Saccharomyces cerevisiae GRX2 – Glutaredoxin-2

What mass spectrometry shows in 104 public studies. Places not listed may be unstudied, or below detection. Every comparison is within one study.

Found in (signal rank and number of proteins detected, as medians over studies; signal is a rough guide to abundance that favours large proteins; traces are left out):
colonies — #180 of 2500 (1 study)
meiotic cells — #320 of 2600 (1 study)
yeast bread (Triticum aestivum with Saccharomyces cerevisiae) — #320 of 1400 (1 study)
cultured cells — #490 of 3000 (84 studies, middle half 340 to 800)

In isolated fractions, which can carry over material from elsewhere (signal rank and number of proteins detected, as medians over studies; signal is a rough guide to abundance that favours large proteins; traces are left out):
cultured cells, mitochondria — #230 of 2800 (5 studies, 160 to 560)
cultured cells, ER membranes, Rtn1 immunoisolation — #210 of 1600 (1 study)
cultured cells, 3,000 g pellet — #430 of 3900 (1 study)
cultured cells, vacuoles — #310 of 2000 (2 studies, 250 to 370)
cultured cells, 1,000 g pellet — #460 of 3900 (1 study)
cultured cells, soluble fraction — #390 of 2700 (3 studies, 340 to 530)
cultured cells, vacuolar membrane — #400 of 2600 (1 study)
cultured cells, 6,000 g pellet — #510 of 4000 (1 study)
cultured cells, carbonate-washed membranes — #560 of 2900 (1 study)
cultured cells, cytosol — #550 of 2600 (1 study)
cultured cells, 12,000 g pellet — #730 of 3600 (1 study)
cultured cells, nucleus — #770 of 3300 (1 study)
cultured cells, insoluble fraction — #790 of 2800 (1 study)

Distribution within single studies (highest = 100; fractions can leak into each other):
fractions of cultured cells: ER membranes, Rtn1 immunoisolation 100, carbonate-washed membranes 26, whole 17, crude membranes 13
fractions of cultured cells: 30 kDa filter retentate 100, 50 kDa filter retentate 51, 100 kDa filter retentate 36
fractions of cultured cells: 3,000 g pellet 100, 1,000 g pellet 83, 6,000 g pellet 64, cytosol 42, down to 78,000 g pellet 3

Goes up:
tunicamycin (4 h) vs untreated [wild-type Saccharomyces cerevisiae cells grown in SCD medium]: 1.8-fold (n=4)
tunicamycin (4 h) vs untreated, in rpn4 deletion cells [wild-type Saccharomyces cerevisiae cells grown in SCD medium]: 1.6-fold (n=4)
46 °C for 30 min vs 25 °C [soluble fraction of Saccharomyces cerevisiae cultures]: 2-fold (n=3)
37 °C for 60 min vs 25 °C, wild type [Saccharomyces cerevisiae cells]: 1.9-fold (n=3)
H2O2 (0.4 mM, 1 h) vs unstressed, wild-type strain [Saccharomyces cerevisiae wild-type BY4742 cells grown in SCD medium]: 2.1-fold (n=4)
H2O2 (0.4 mM, 1 h) vs unstressed, eIF4G1-only strain [Saccharomyces cerevisiae homogenic eIF4G1-only strain cells grown in SCD medium]: 1.6-fold (n=4)
41°C for 4 h vs 25°C, in wild-type [Saccharomyces cerevisiae BY4741 cells grown in YPD]: 3.5-fold (n=3)
2 h glycerol at 37°C vs glucose, wild type [Saccharomyces cerevisiae BY4741 cells]: 2.1-fold (n=4)
desiccated and rehydrated soluble fraction vs total lysate [clarified lysate of Saccharomyces cerevisiae BY4742 cells from log-phase culture]: 2.3-fold (n=3)
2 ug/ml tunicamycin (3 h) vs untreated [whole-cell homogenate of Saccharomyces cerevisiae (strain SSY122) cells grown in SCD medium]: 1.6-fold (n=3)
ethanol vs glucose as carbon source, wild type [Saccharomyces cerevisiae cells]: 1.7-fold (n=4)
prior heat shock vs no heat shock, 1 h glucose starvation [haploid Saccharomyces cerevisiae cells grown in SCD medium]: 1.6-fold (n=4)

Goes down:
nitrogen limitation (C/N 30) vs carbon limitation [Saccharomyces cerevisiae chemostat cultures at dilution rate 0.2 per hour]: 1.6-fold (n=2)
nitrogen limitation (C/N 50) vs carbon limitation [Saccharomyces cerevisiae chemostat cultures at dilution rate 0.2 per hour]: 1.6-fold (n=2)
Hsf1 depletion with Msn2/Msn4 deletion vs wild type, at 37 °C for 60 min [Saccharomyces cerevisiae cells]: 4.4-fold (n=3)
Hsf1 depletion with Msn2/Msn4 deletion vs wild type, at 42 °C for 60 min [Saccharomyces cerevisiae cells]: 4.8-fold (n=3)
Hsf1 depletion with Msn2/Msn4 deletion vs control strain, at 37 °C for 30 min [Saccharomyces cerevisiae anchor-away strain cells]: 3.6-fold (n=3)
Hsf1 depletion with Msn2/Msn4 deletion vs control strain, at 42 °C for 30 min [Saccharomyces cerevisiae anchor-away strain cells]: 1.9-fold (n=3)
2 h recovery vs YPE growth, wild type [Saccharomyces cerevisiae cells]: 1.7-fold (n=3)
pho81 deletion vs wild type, both under phosphate starvation [Saccharomyces cerevisiae W303-derived yeast cells]: 1.8-fold (n=3)
atg13 pho81 double deletion vs wild type, both under phosphate starvation [Saccharomyces cerevisiae W303-derived yeast cells]: 1.9-fold (n=3)
atg13 deletion vs wild type, both under nitrogen starvation [Saccharomyces cerevisiae W303-derived yeast cells]: 1.7-fold (n=3)
atg13 pho81 double deletion vs wild type, both under nitrogen starvation [Saccharomyces cerevisiae W303-derived yeast cells]: 1.7-fold (n=3)

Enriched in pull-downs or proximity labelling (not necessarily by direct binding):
ALFA-tagged Lcb1 pull-down vs untagged control pull-down [anti-ALFA pull-downs from Saccharomyces cerevisiae cells]: 2-fold (n=3)

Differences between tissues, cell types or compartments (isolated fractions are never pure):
Elo3-isolated ER membranes vs whole cell lysate [Saccharomyces cerevisiae cells expressing Elo3 bait grown in SCD complete medium]: 6.7-fold higher (n=3)
Rtn1-isolated ER membranes vs whole cell lysate [Saccharomyces cerevisiae cells expressing Rtn1 bait grown in SCD complete medium]: 5.1-fold higher (n=3)

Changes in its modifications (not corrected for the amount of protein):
S123 phosphorylation (P17695): 8 days of starvation vs exponential growth, both untreated [Saccharomyces cerevisiae cells grown in SD medium]: quantified only in day 8 untreated (n=3)
S123 phosphorylation (P17695): starvation vs exponential growth [Saccharomyces cerevisiae BY4741 cells]: 5.6-fold higher (n=2)
S69 phosphorylation (P17695): starvation vs exponential growth [Saccharomyces cerevisiae BY4741 cells]: 2.9-fold higher (n=2)
S91 phosphorylation (P17695): rim15 deletion vs wild type, both treated with rapamycin for 1 h [Saccharomyces cerevisiae cells grown in synthetic dextrose complete medium]: 3.2-fold higher (n=3)
S91 phosphorylation (P17695): nitrogen starvation vs exponential growth, wild type [Saccharomyces cerevisiae wild-type cells grown in synthetic dextrose complete medium]: 4.1-fold higher (n=6)
S94 phosphorylation (P17695): rim15 deletion vs wild type, both treated with rapamycin for 1 h [Saccharomyces cerevisiae cells grown in synthetic dextrose complete medium]: 3.3-fold higher (n=3)
S94 phosphorylation (P17695): nitrogen starvation vs exponential growth, wild type [Saccharomyces cerevisiae wild-type cells grown in synthetic dextrose complete medium]: 4-fold higher (n=6)